== Alcohol dehydrogenase 1C (ADH1C) in Homo sapiens [P00326] ==

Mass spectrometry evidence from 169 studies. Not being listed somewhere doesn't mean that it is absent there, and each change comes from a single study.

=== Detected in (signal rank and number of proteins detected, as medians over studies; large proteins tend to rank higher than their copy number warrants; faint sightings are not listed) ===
  primary hepatocytes: #1 of 4900 (3 studies, 1 to 14)
  hepatocyte spheroids: #19 of 3200 (3 studies, 7 to 28)
  colon goblet cells: #46 of 6800 (1 study)
  hepatocytes: #40 of 3500 (7 studies, 3 to 250)
  liver: #51 of 4700 (21 studies, middle half 14 to 76)
  jejunal mucosa: #71 of 6400 (1 study)
  bile: #42 of 2000 (2 studies, 33 to 50)
  transplanted colon organoids: #64 of 4700 (1 study)
  jejunal enterocytes: #92 of 6200 (1 study)
  ascending colon: #75 of 2300 (1 study)
  dermal interstitial fluid: #58 of 1300 (1 study)
  pheochromocytoma cells: #99 of 3600 (1 study)
  VL-17A cells: #160 of 6100 (1 study)
  adrenal gland: #130 of 3600 (1 study)
  appendix: #100 of 2000 (1 study)
  thoracic aorta: #210 of 6800 (1 study)
  colon mucosa: #150 of 3300 (3 studies, 140 to 400)
  right ventricle myocardium: #140 of 2600 (1 study)
  ocular surface: #130 of 1600 (1 study)
  anus: #170 of 2600 (1 study)
  tear fluid: #170 of 2400 (7 studies, 59 to 470)
  nasopharyngeal swab (Homo sapiens with Severe acute respiratory syndrome coronavirus 2): #40 of 100 (1 study)
  colon: #280 of 4300 (7 studies, 54 to 430)
  pancreas: #350 of 6200 (3 studies, 38 to 1100)
  metastatic pancreatic ductal adenocarcinoma tumor: #440 of 7000 (1 study)
  seminal vesicle: #230 of 1800 (1 study)
  abdominal aorta: #140 of 600 (1 study)
  duodenum: #240 of 1300 (2 studies, 170 to 320)
  thrombus: #320 of 2300 (1 study)
  myocardium: #540 of 6000 (1 study)
  subcutaneous adipose tissue: #440 of 3900 (3 studies, 78 to 1600)
  visceral adipose tissue: #340 of 1900 (2 studies, 280 to 400)
  liver spheroids: #480 of 3700 (2 studies, 460 to 490)
  proximal colon: #320 of 1600 (1 study)
  intestine: #380 of 2200 (1 study)
  liver metastasis: #730 of 7000 (1 study)
  esophagus: #710 of 5900 (2 studies, 320 to 1100)
  nasal mucosa: #590 of 4000 (1 study)
  left ventricle myocardium: #490 of 2700 (1 study)
  liver microtissues: #360 of 1300 (1 study)
  ileum: #670 of 3500 (1 study)
  mammary gland: #380 of 950 (1 study)
  right atrium: #900 of 5300 (1 study)
  terminal ileum: #500 of 1500 (1 study)
  lung: #1100 of 7300 (4 studies, 120 to 4600)
  olfactory mucosa: #800 of 3300 (1 study)
  bronchoalveolar lavage fluid: #620 of 1900 (4 studies, 300 to 2500)
  rectal cancer: #920 of 4000 (1 study)
  colon organoids: #1300 of 7500 (1 study)
  choroid plexus organoids: #1300 of 6300 (1 study)
  Huh1 cells: #1300 of 5900 (2 studies, 330 to 2300)
  skeletal muscle: #850 of 2400 (7 studies, 640 to 2900)
  colorectal tumor: #1300 of 5100 (4 studies, 580 to 2000)
  left atrium: #1300 of 5300 (1 study)
  distal colon: #710 of 1600 (1 study)
  breast: #1200 of 4200 (2 studies, 800 to 1600)
  exocrine pancreas: #1600 of 5800 (2 studies, 1200 to 2000)
  trigeminal ganglion: #1100 of 2300 (1 study)
  bile duct: #1200 of 2800 (2 studies, 110 to 2400)
  HepaRG cells: #1100 of 2200 (3 studies, 180 to 1100)
  synovial membrane: #2000 of 7000 (1 study)
  pancreatic tumor epithelium: #1400 of 3200 (1 study)
  pancreatic islets: #1800 of 4700 (3 studies, 1700 to 4200)
  cardiac microtissue: #1500 of 3300 (1 study)
  muscle-tendon tissue: #1500 of 3000 (1 study)
  temporal artery: #1700 of 4200 (1 study)
  left ventricle: #1900 of 5000 (3 studies, 1400 to 2500)
  synovial fibroblasts: #2100 of 6000 (1 study)
  colorectal adenoma: #2000 of 5200 (2 studies, 1200 to 2800)
  gastric cancer cell lines: #2400 of 7500 (1 study)
  pancreatic tumor: #2500 of 7600 (3 studies, 1600 to 3000)
  kidney tubulointerstitium: #2500 of 6800 (1 study)
  kidney: #2200 of 4800 (2 studies, 1900 to 2600)
  EBC-1 cells: #2900 of 7100 (1 study)
  kidney cortex: #1900 of 3100 (1 study)
  small airway: #1800 of 2600 (1 study)
  kidney tubules: #2500 of 5000 (1 study)
  occipital artery: #2300 of 4200 (1 study)
  pancreatic stroma: #2800 of 5300 (1 study)
  exocrine pancreas parenchyma: #2900 of 5900 (1 study)
  soleus muscle: #2900 of 5800 (1 study)
  heart left ventricle: #4200 of 6800 (2 studies, 2900 to 5500)
  lung tumor: #4300 of 6600 (3 studies, 1200 to 4400)
  ovarian tumor: #5400 of 8900 (1 study)
  prefrontal cortex: #5600 of 8500 (1 study)

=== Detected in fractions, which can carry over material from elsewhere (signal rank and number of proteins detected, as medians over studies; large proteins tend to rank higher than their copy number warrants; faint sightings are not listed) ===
  liver, RIPA-soluble fraction: #4 of 2200 (1 study)
  liver, RIPA-insoluble fraction: #8 of 1600 (1 study)
  primary hepatocytes, culture medium: #14 of 870 (1 study)
  liver, S9 fraction: #14 of 850 (1 study)
  liver, microsomes: #120 of 3800 (1 study)
  liver, low-speed pellet: #140 of 3600 (1 study)
  gastric mucus, mucus: #75 of 970 (1 study)
  liver, mitochondria: #57 of 520 (1 study)
  aorta, anion exchange late peak: #120 of 1700 (1 study)
  aorta, heparin cation exchange peak: #150 of 1900 (1 study)
  aorta, whole extract: #170 of 2000 (1 study)
  MRC-5 cells, extracellular vesicles: #120 of 830 (1 study)
  blood serum, depleted of abundant proteins: #200 of 1200 (1 study)
  bronchoalveolar lavage fluid, depleted of abundant proteins: #250 of 1700 (1 study)
  nasal epithelial cells, mucus: #430 of 4000 (1 study)
  amniotic fluid, extracellular vesicles: #630 of 3400 (1 study)
  breast adipose tissue, extracellular vesicles: #590 of 2300 (1 study)
  bronchial epithelial cells, mucus: #810 of 4000 (1 study)

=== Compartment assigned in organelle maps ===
  cytoplasm: liver

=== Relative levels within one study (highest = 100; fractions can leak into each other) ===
  HCC70 cells 100, HCC1937 cells 21, MCF7 cells 17, SK-BR-3 cells 17, down to LCC2 cells 11
  hepatocytes 100, Kupffer cells 1
  adipocytes 100, white adipose tissue 62, stromal vascular fraction 46
  HuH-1 cells 100, PLC/PRF/5 cells 7, Huh7 cells 1, HepG2 cells 1, down to SNU-182 cells 1
  proximal colon 100, terminal ileum 51, distal colon 29

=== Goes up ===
  differentiated cells vs stem cells, in differentiated epithelial cells of human colon organoids grown in vitro vs stem cells of human colon organoids grown in vitro: 4.1x (n=3)
  goblet cells vs stem cells, in goblet cells of human colon organoids grown in vitro vs stem cells of human colon organoids grown in vitro: 1.9x (n=3)
  conversion into adipocyte-like cells vs non-converted fibroblasts, in normal human dermal fibroblasts cultured in vitro: quantified only in Adipocyte-like (n=6)
  ATTR amyloidosis vs AL amyloidosis, in formalin-fixed paraffin-embedded endomyocardial biopsies from human heart: 1.9x (n=28)
  basal-out suspension culture vs Matrigel culture, both in differentiation medium for 6 days, in human jejunal enteroids derived from adult stem cells: 140x (n=4)
  apical-out suspension culture vs Matrigel culture, both in differentiation medium for 6 days, in human jejunal enteroids derived from adult stem cells: 210x (n=4)
  LNCaP prostate cancer cells vs benign RWPE-1 cells, both in MEM, in human LNCaP prostate cancer cells vs human RWPE-1 benign prostate epithelial cells: 2.5x (n=3)
  fibrotic honeycomb airways vs fibrotic uninvolved airways, in airway cells laser-microdissected from human lung tissue sections: 3.1x (n=10)
  acidic pH 6.4 vs pH 7.4, both in hypoxia, in human SW1222 colorectal cancer cells: 1.8x (n=3)
  hypospermatogenesis vs obstructive azoospermia with normal spermatogenesis, in formalin-fixed paraffin-embedded testis biopsies from men with azoospermia: 8.7x (n=9)
  Sertoli cell only syndrome vs obstructive azoospermia with normal spermatogenesis, in formalin-fixed paraffin-embedded testis biopsies from men with azoospermia: 36x (n=9)
  stage T2-T3 grade 3 vs stage Ta grade 1 tumours, in urothelial bladder cancer tissue from patients: 5.6x (n=6)
  100 mM ethanol for 48 h vs untreated, in human VL-17A cells (HepG2 derivative overexpressing alcohol dehydrogenase and CYP2E1): 1.8x (n=5)

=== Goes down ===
  cisplatin vs dimethylformamide vehicle, in human A549 lung carcinoma cells: 1.5x (n=5)
  IFN-beta deltaS13 10x vs mock, in human A549 lung epithelial cells carrying an ISG15-promoter Renilla reporter (AIR cells): 2.1x (n=3)
  term vs second trimester gestation, in extracellular vesicles isolated from human amniotic fluid: 2.4x (n=6)
  Crohn's disease affected area vs control, in ascending colon biopsies from pediatric patients: 3x (n=32)
  ulcerative colitis affected area vs control, in ascending colon biopsies from pediatric patients: 5.2x (n=30)
  Crohn's disease affected area vs non-affected area, in ascending colon biopsies from pediatric patients: 2.5x (n=32)
  ulcerative colitis affected area vs non-affected area, in ascending colon biopsies from pediatric patients: 4.5x (n=9)
  triple-negative breast tumor vs matched adjacent non-tumor tissue, in surgically resected breast tissue from patients with triple-negative breast cancer: 5.4x (n=9)
  hESC-macrophage engraftment vs no macrophages, day 3, in engineered cardiac microtissues from human embryonic stem cell-derived cardiomyocytes and fibroblasts: 1.8x (n=7)
  primary colorectal cancer tumour vs normal colon tissue, in formalin-fixed paraffin-embedded tissue from colorectal cancer patients: 6.5x (n=16)
  primary colorectal carcinoma vs normal adjacent mucosa, in colon tissue of patients with metastatic colorectal cancer: 21x (n=4)
  colorectal cancer tumor vs adjacent normal tissue, in colon tissue from colorectal cancer patients: 7.1x (n=45)
  colorectal cancer vs adenoma, in colorectal carcinoma tissue vs colorectal adenoma tissue: 1.9x (n=30)
  TGFB1 (10 ng/mL, 48 h) vs untreated, in human HCCLM3 hepatocellular carcinoma cells: 2.6x (n=3)
  middle-dose deoxynivalenol vs DMSO vehicle, in differentiated human HepaRG hepatocyte-like cells: 1.5x (n=4)
  high-dose deoxynivalenol vs DMSO vehicle, in differentiated human HepaRG hepatocyte-like cells: 2.5x (n=4)
  serum-free substitute vs fetal bovine serum at seeding, 1 week culture, in 3D spheroids of primary human hepatocytes: 2.3x (n=4)
  hepatocellular carcinoma tumor vs adjacent non-tumor tissue, in liver tissue from patients with hepatocellular carcinoma: 4x (n=124)
  hepatocellular carcinoma tumor vs matched adjacent non-tumor tissue, in liver tissue of hepatocellular carcinoma patients: 6.2x (n=8)
  lymphocyte-rich hepatocellular carcinoma vs adjacent normal tissue, in formalin-fixed paraffin-embedded liver tissue from patients with hepatocellular carcinoma: 3.1x (n=13)
  hepatocellular carcinoma tumor vs adjacent non-tumorous liver, in immune cell-depleted cell pellets (tumor, hepatocyte and stromal cells) from liver tissue of patients with hepatocellular carcinoma: 5.6x (n=29)
  severe alcohol-related hepatitis vs healthy liver, in RIPA-soluble protein fraction of human liver tissue: 10x (n=11)
  alcohol-related cirrhosis vs healthy liver, in RIPA-soluble protein fraction of human liver tissue: 3x (n=11)
  severe alcohol-related hepatitis vs alcohol-related cirrhosis, in RIPA-soluble protein fraction of human liver tissue: 3.3x (n=12)
  severe alcohol-related hepatitis vs healthy liver, in RIPA-insoluble protein fraction of human liver tissue: 4.8x (n=11)
  severe alcohol-related hepatitis vs alcohol-related cirrhosis, in RIPA-insoluble protein fraction of human liver tissue: 1.7x (n=11)
  squamous cell carcinoma vs adenocarcinoma, in early-stage non-small cell lung cancer tumours: 1.5x (n=32)

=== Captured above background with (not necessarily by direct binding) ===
  wild-type envelope pull-down vs control pull-down, in anti-FLAG pull-downs from human Huh7 cells expressing FLAG-tagged dengue virus envelope protein: quantified only in Huh7 WT E (n=3)

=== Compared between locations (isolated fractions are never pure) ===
  primary adipocytes vs stromal vascular fraction, in Homo sapiens: 2.2x higher (n=7)
  hepatic stellate cells vs hepatocytes, in Homo sapiens: quantified only in Hepatocytes (n=3)
  liver sinusoidal endothelial cells vs hepatocytes, in Homo sapiens: quantified only in Hepatocytes (n=3)
  islets vs exocrine tissue, non-pregnant, in Homo sapiens: 2.5x lower (n=6)
  visceral vs subcutaneous adipose tissue, in Homo sapiens: 1.5x higher (n=32)